**CELE_F48E8.2 (E2F-associated phosphoprotein) in Caenorhabditis elegans [Q09395]**

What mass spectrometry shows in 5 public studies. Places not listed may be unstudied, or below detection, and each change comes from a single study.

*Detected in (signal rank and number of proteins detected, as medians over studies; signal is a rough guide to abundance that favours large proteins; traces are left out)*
whole body [no. 2800 of 5200 (2 studies, 2100 to 3600)]
whole organism [no. 3100 of 4900 (2 studies, 2800 to 3400)]
young adult [no. 3100 of 4900 (1 study)]